# RDH11 (Retinol dehydrogenase 11) in Homo sapiens (entries 1 to 253 of 1015)

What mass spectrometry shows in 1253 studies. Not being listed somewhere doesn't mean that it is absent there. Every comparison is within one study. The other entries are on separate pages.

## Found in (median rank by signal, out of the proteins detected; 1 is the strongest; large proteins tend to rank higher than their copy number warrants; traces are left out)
prostate tumor orthograft (Homo sapiens with Mus musculus) — #130 of 3000 (1 study)
IMR-90 cells — #390 of 7500 (1 study)
MKN45 cells — #220 of 2400 (1 study)
valve interstitial cells — #420 of 7600 (1 study)
LNCaP cells — #340 of 5000 (8 studies, middle half 300 to 520)
iPSC-derived endothelial cells — #410 of 6700 (1 study)
VCaP cells — #430 of 6300 (2 studies, 400 to 460)
NUGC-4 cells — #280 of 2300 (1 study)
prostate tumor xenograft — #240 of 1500 (1 study)
blood platelets — #330 of 2600 (4 studies, 200 to 610)
Calu-3 cells — #570 of 7400 (2 studies, 500 to 640)
liver spheroids — #410 of 3700 (2 studies, 340 to 470)
platelets — #390 of 3100 (7 studies, 240 to 540)
differentiated neural progenitor cells — #540 of 5900 (1 study)
glioma stem cells — #600 of 7000 (3 studies, 580 to 1400)
organotypic epidermis — #630 of 6700 (1 study)
Huh7 cells (Homo sapiens with SARS coronavirus) — #640 of 6500 (1 study)
U-87 MG cells — #590 of 5200 (4 studies, 380 to 1400)
Calu-3 cells (Homo sapiens with Severe acute respiratory syndrome coronavirus 2) — #740 of 7400 (4 studies, 610 to 2100)
Huh7 cells (Homo sapiens with Severe acute respiratory syndrome coronavirus 2) — #750 of 7600 (1 study)
intestinal epithelial cell monolayers — #650 of 5500 (1 study)
OV231 cells — #740 of 7200 (1 study)
MFM223 and MDA-MB-231 cells — #740 of 6900 (1 study)
OVCAR-3 cells — #830 of 8700 (2 studies, 530 to 1100)
RH36 cells — #590 of 4300 (1 study)
N/TERT-1 keratinocytes — #760 of 6900 (1 study)
HFE145 cells — #460 of 2400 (1 study)
prostate — #470 of 2500 (4 studies, 380 to 570)
NCI-H1975 cells — #700 of 5500 (2 studies, 640 to 760)
microglia — #810 of 7200 (1 study)
gingival epithelial cells — #320 of 1100 (1 study)
PSN1 cells — #910 of 8900 (1 study)
SW1463 cells — #910 of 8600 (1 study)
retina — #630 of 4100 (2 studies, 470 to 790)
SU.86.86 cells — #880 of 7900 (1 study)
adrenal gland — #800 of 6300 (3 studies, 580 to 1500)
BLM cells — #900 of 7700 (1 study)
NCI-H23 cells — #760 of 5400 (2 studies, 490 to 1000)
DAOY cells — #810 of 5900 (2 studies, 630 to 980)
enteroids — #840 of 6300 (1 study)
Ishikawa cells — #770 of 5400 (2 studies, 680 to 860)
hepatocytes — #640 of 3500 (7 studies, 460 to 1200)
occipital artery — #710 of 4200 (1 study)
metastatic pancreatic ductal adenocarcinoma tumor — #920 of 7000 (1 study)
jejunal enteroids — #910 of 6700 (1 study)
CD8+ CAR-T cells — #890 of 6400 (1 study)
NCI-H660 cells — #1100 of 9500 (1 study)
sperm — #750 of 4500 (6 studies, 150 to 1200)
hTERT-BJ-5ta fibroblasts — #540 of 2300 (1 study)
LX-2 cells — #960 of 7300 (2 studies, 930 to 990)
intestinal organoid monolayers (Homo sapiens with microbial community) — #900 of 6300 (1 study)
skin organoid epidermis — #960 of 7100 (1 study)
patient-derived tumoroids — #930 of 6600 (1 study)
double-positive cells — #870 of 5800 (1 study)
neuroepithelial stem cells — #660 of 3200 (1 study)
dentate gyrus — #810 of 4900 (1 study)
astrocytes — #750 of 4000 (3 studies, 680 to 1400)
pancreatic cancer cells — #940 of 6300 (3 studies, 700 to 1900)
induced pluripotent stem cells — #1000 of 7000 (20 studies, middle half 840 to 1400)
liver — #820 of 4700 (21 studies, middle half 580 to 990)
T-REx-293 cells — #1000 of 7100 (2 studies, 600 to 1500)
SW480 and SW620 cells — #740 of 3700 (1 study)
TT cells — #1100 of 8100 (1 study)
SCC-25 cells — #700 of 3300 (1 study)
granulosa cells — #780 of 4000 (4 studies, 640 to 1000)
CuFi-5 cells — #750 of 3700 (1 study)
pancreatic duct-like organoids — #890 of 5200 (2 studies, 780 to 1000)
A673 cells — #960 of 5900 (2 studies, 880 to 1000)
SK-MEL-28 cells — #1000 of 7000 (2 studies, 950 to 1100)
293T cells (Homo sapiens with Severe acute respiratory syndrome coronavirus 2) — #1100 of 7600 (1 study)
retinal pigment epithelium — #1100 of 7100 (1 study)
SK-MEL-147 cells — #1100 of 8000 (1 study)
LGG275 astrocytoma cells — #930 of 5300 (1 study)
BPH1 cells — #510 of 1600 (1 study)
SK-MEL-2 cells — #1000 of 6600 (1 study)
iPSC-derived neurons — #1100 of 6800 (6 studies, 760 to 2000)
prostate cancer cells — #870 of 4500 (4 studies, 270 to 1000)
trophectoderm-like cells — #1200 of 8600 (1 study)
BxPC-3 cells — #750 of 3300 (3 studies, 750 to 1400)
hepatic stellate cells — #1000 of 6400 (1 study)
Huh7 cells (Homo sapiens with Dengue virus) — #560 of 1800 (1 study)
iPSC-derived astrocytes — #1100 of 6800 (4 studies, 750 to 1500)
bone marrow mesenchymal stem cells — #830 of 4000 (3 studies, 620 to 1800)
OECM-1 cells — #1100 of 6700 (1 study)
Huh7 cells (Homo sapiens with MERS coronavirus) — #1100 of 6900 (1 study)
LS180 cells — #1400 of 11000 (1 study)
astrocytes (Homo sapiens with Human immunodeficiency virus 1 with Severe acute respiratory syndrome coronavirus 2) — #1000 of 5600 (1 study)
thrombus — #470 of 1200 (1 study)
PEO1 cells — #1100 of 6300 (1 study)
CaOV3 cells — #960 of 5000 (1 study)
H4 neuroglioma cells — #790 of 3500 (1 study)
induced neurons — #1000 of 5900 (5 studies, 660 to 1500)
proximal tubular epithelial cells — #1100 of 6400 (1 study)
neurons — #1000 of 5800 (1 study)
HaCaT cells (Homo sapiens with Human alphaherpesvirus 1) — #1000 of 5800 (1 study)
fibroblasts — #1100 of 6800 (5 studies, 150 to 4100)
H4 cells — #980 of 5100 (1 study)
cholangiocytes — #1200 of 7500 (1 study)
primary hepatocytes — #960 of 4900 (3 studies, 650 to 1000)
KM12C cells — #1100 of 6800 (1 study)
astrocytes (Homo sapiens with Severe acute respiratory syndrome coronavirus 2) — #1000 of 5600 (1 study)
CD4+ CAR-T cells — #990 of 5100 (1 study)
pluripotent stem cells — #1000 of 5600 (1 study)
H1688 cells — #650 of 2200 (1 study)
liver sinusoidal endothelial cells — #1200 of 6800 (1 study)
glioblastoma stem cells — #760 of 2900 (2 studies, 550 to 980)
craniopharyngioma — #850 of 3600 (1 study)
peripheral blood mononuclear cells — #1100 of 6100 (4 studies, 890 to 1300)
prostate cancer organoids — #1200 of 7100 (1 study)
Huh7 cells — #1200 of 7200 (11 studies, middle half 750 to 1500)
ERα-CALUX cells — #980 of 4700 (1 study)
SK-N-BE(2) cells — #1200 of 6600 (2 studies, 1100 to 1200)
A549 cells (Homo sapiens with Human adenovirus C serotype 5) — #1100 of 5600 (1 study)
olfactory mucosa — #830 of 3300 (1 study)
lymphoma cell lines — #1400 of 9100 (1 study)
PC-3 cells — #1100 of 5800 (10 studies, middle half 820 to 1200)
HLE-B3 cells — #990 of 4600 (1 study)
Hs 578T cells — #1100 of 5800 (1 study)
NCI-H2030 cells — #1100 of 5600 (2 studies, 970 to 1200)
Hep3B2.1-7 cells — #1200 of 6600 (1 study)
semen — #620 of 1800 (1 study)
Flp-In T-REx 293 cells — #1300 of 8300 (1 study)
H441 cells — #1300 of 7600 (3 studies, 1000 to 1300)
differentiated neurons — #830 of 3200 (1 study)
143B cells — #990 of 4500 (1 study)
liver metastasis — #1200 of 7000 (1 study)
RD cells — #1300 of 7700 (2 studies, 910 to 1700)
umbilical vein endothelial cells — #1100 of 5400 (5 studies, 670 to 1600)
telencephalic organoids — #1100 of 5900 (1 study)
SK-N-BE(2) cells (Homo sapiens with Human alphaherpesvirus 3) — #1100 of 5600 (1 study)
hepatocyte spheroids — #850 of 3200 (3 studies, 560 to 900)
medulloblastoma tumor — #1400 of 8300 (1 study)
HCCLM3 cells — #1200 of 5800 (1 study)
brainstem — #960 of 4000 (1 study)
bladder cancer cell lines — #1100 of 4900 (1 study)
KYSE-270 cells — #1400 of 8300 (1 study)
neural stem cells — #1400 of 8400 (2 studies, 1100 to 1700)
ABC-1 cells — #890 of 3300 (1 study)
kidney cortex — #1000 of 4600 (2 studies, 830 to 1300)
MCF7-TR cells — #550 of 1300 (1 study)
iPSC-derived cortical neurons — #1100 of 5500 (2 studies, 1000 to 1200)
HCC1937 cells — #980 of 4100 (1 study)
iPSC-derived dopaminergic neurons — #1400 of 8800 (1 study)
mature monocyte-derived dendritic cells — #950 of 3800 (1 study)
OMM2.3 cells — #890 of 3300 (1 study)
DU145 cells — #1200 of 6200 (2 studies)
UMRC-2 cells — #760 of 2400 (1 study)
SNU-423 cells — #1300 of 6600 (1 study)
iPSC-derived retinal pigment epithelium — #1400 of 7600 (1 study)
macrophages — #970 of 3900 (1 study)
ChiPS4 cells — #970 of 3900 (1 study)
Huh7 cells (Homo sapiens with Poliovirus) — #660 of 1800 (1 study)
dermal fibroblasts — #1200 of 5700 (9 studies, middle half 1000 to 1400)
blood — #920 of 3400 (1 study)
Merkel cell carcinoma xenograft tumor (Homo sapiens with Mus musculus) — #1600 of 11000 (1 study)
EA.hy926 cells — #1400 of 7900 (2 studies, 1100 to 1700)
HSC-6 cells — #900 of 3200 (1 study)
DKFZ-BT66 cells — #1200 of 5700 (1 study)
temporal cortex — #1100 of 4800 (2 studies, 820 to 1400)
cortical plate — #810 of 2600 (1 study)
A549 cells (Homo sapiens with Influenza A virus) — #1300 of 7100 (4 studies, 870 to 3900)
SW1990 cells — #1300 of 7000 (1 study)
293T cells — #1200 of 5400 (2 studies, 1000 to 1300)
monocyte-derived macrophages — #1100 of 4300 (9 studies, middle half 800 to 1100)
iPSC-derived astrocytes (Homo sapiens with JC polyomavirus) — #1400 of 7600 (1 study)
iPSC-derived cardiac cells — #1400 of 6800 (1 study)
colon organoids — #1200 of 5400 (2 studies, 980 to 1400)
EGI-1 cells — #1200 of 5800 (1 study)
KM12SM cells — #1300 of 6700 (1 study)
SW480 cells — #1400 of 6700 (8 studies, middle half 1300 to 1400)
iPSC-derived midbrain dopaminergic neurons — #1400 of 6800 (2 studies, 820 to 1900)
JSQ-3 cells — #950 of 3300 (1 study)
DKFZ-BT40 cells — #1300 of 5600 (1 study)
mature monocyte-derived dendritic cells (Homo sapiens with human herpesvirus 1) — #1000 of 3800 (1 study)
BEAS-2B cells — #1200 of 5100 (2 studies)
SCC61 cells — #970 of 3300 (1 study)
HFF-1 cells (Homo sapiens with Human betaherpesvirus 5) — #1200 of 5100 (1 study)
HFF-1 cells — #1200 of 5400 (3 studies, 1000 to 1500)
BT-474 cells — #1300 of 6100 (3 studies, 930 to 3800)
urothelial cells — #1500 of 7500 (1 study)
dermal microvascular endothelial cells — #1400 of 6700 (2 studies, 870 to 1900)
WM239A cells — #1400 of 7200 (1 study)
MDA-MB-231-LM2 cells — #1300 of 5600 (1 study)
HSMM-C3 cells — #1100 of 4100 (1 study)
temporal artery — #1100 of 4200 (1 study)
SCC13 cells — #1100 of 4400 (1 study)
ventricular zone — #880 of 2600 (1 study)
C-28/I2 cells — #1100 of 3800 (1 study)
HepAD38 cells — #1100 of 4400 (1 study)
HBEC3-KT cells — #1200 of 4600 (1 study)
Huh7 cells (Homo sapiens with Zika virus) — #740 of 1800 (1 study)
monocyte-derived mature dendritic cells — #1100 of 3900 (1 study)
limbal epithelial stem cells — #1100 of 4100 (1 study)
HUVEC — #1400 of 6000 (7 studies, 680 to 2600)
MKN cells — #830 of 2200 (1 study)
stem cell-derived islets — #1200 of 4700 (1 study)
embryonic stem cells — #1500 of 7100 (6 studies, 880 to 1900)
iPSC-derived cardiomyocyte differentiation culture — #1200 of 4400 (1 study)
iPSC-derived macrophages — #1200 of 4500 (4 studies, 560 to 1300)
monocyte-derived mature dendritic cells (Homo sapiens with Human alphaherpesvirus 2) — #1100 of 3900 (1 study)
UM-UC-3 cells — #1100 of 4100 (2 studies, 970 to 1300)
stem cell-derived cardiomyocyte aggregates — #1100 of 4000 (1 study)
ReN-derived astrocytes — #860 of 2300 (1 study)
Huh-7 Lunet cells — #920 of 2700 (1 study)
SK-N-BE(2)-C cells — #1200 of 4700 (1 study)
medulloblastoma — #1600 of 7700 (2 studies, 1300 to 1800)
olfactory neuroepithelial cells — #970 of 2900 (1 study)
iPSC-derived microglia — #1200 of 4800 (4 studies, 910 to 2200)
AGS cells — #1300 of 5300 (3 studies, 1100 to 1500)
exocrine pancreas — #1400 of 5800 (2 studies, 1200 to 1500)
urothelial cells (Homo sapiens with BK polyomavirus) — #1600 of 7500 (1 study)
LPS141 cells — #1500 of 6600 (1 study)
bone marrow stromal stem cells — #1100 of 3700 (1 study)
pericytes — #1500 of 6500 (1 study)
kidney — #1000 of 3100 (8 studies, middle half 750 to 1400)
A549 cells (Homo sapiens with Influenza B virus) — #1300 of 5300 (1 study)
NIH:OVCAR-3 cells — #1300 of 4900 (1 study)
H1299 cells — #1600 of 7300 (3 studies, 1000 to 1900)
OKF6/TERT1 cells — #1200 of 4100 (1 study)
HGEK-16 gingival keratinocytes (Homo sapiens with Aggregatibacter aphrophilus) — #1100 of 3300 (1 study)
cultured cancer cells — #1700 of 8300 (1 study)
AML blasts — #1400 of 5800 (2 studies, 850 to 2000)
WaGa cells (Homo sapiens with Merkel cell polyomavirus) — #1200 of 4200 (1 study)
mesenchymal stem cells — #1300 of 5100 (4 studies, 530 to 2000)
bronchial epithelial cells (Homo sapiens with Severe acute respiratory syndrome-related coronavirus) — #1400 of 5400 (1 study)
NCI-H292 cells — #840 of 2000 (1 study)
U1 cells (Homo sapiens with Human immunodeficiency virus 1) — #1500 of 6400 (1 study)
451Lu cells — #1200 of 4000 (1 study)
brain microvascular endothelial cells — #1300 of 4900 (5 studies, 1200 to 1600)
thyroid gland — #1200 of 4100 (2 studies, 1100 to 1300)
MEG-01 cells — #1600 of 7300 (2 studies, 1400 to 1800)
AC16 cells — #1500 of 6500 (2 studies, 1200 to 1900)
HMC3 cells — #1700 of 8100 (2 studies)
NUGC cells — #900 of 2200 (1 study)
bronchial epithelial cells (Homo sapiens with Severe acute respiratory syndrome coronavirus 2) — #1400 of 5400 (1 study)
HBLAK cells — #930 of 2400 (1 study)
SF188 cells — #1000 of 2800 (1 study)
patient-derived glioblastoma cells — #1200 of 4100 (1 study)
articular chondrocytes — #1600 of 7200 (1 study)
glioblastoma cells — #1100 of 3600 (7 studies, 940 to 2300)
MDA-MB-415 cells — #1200 of 4000 (1 study)
A549 cells — #1500 of 6300 (27 studies, middle half 1300 to 2100)
BT12 cells — #930 of 2400 (1 study)
HaCaT cells — #1300 of 4900 (6 studies, 500 to 2100)
Mast97 cells — #1800 of 8700 (1 study)
monocyte-derived mature dendritic cells (Homo sapiens with Human alphaherpesvirus 1) — #1200 of 3900 (1 study)
CD4+ T cells — #1700 of 7700 (3 studies, 440 to 2400)
HGEK-16 gingival keratinocytes (Homo sapiens with Aggregatibacter actinomycetemcomitans) — #1100 of 3300 (1 study)
neural progenitor cells — #1700 of 7300 (3 studies, 1300 to 2000)
Jurkat cells — #1500 of 6200 (17 studies, middle half 1300 to 1900)
pancreatic stellate cells — #1300 of 4200 (1 study)
trophectoderm stem cells — #1100 of 3000 (1 study)
BE(2)-C cells — #1400 of 5400 (2 studies, 1000 to 1800)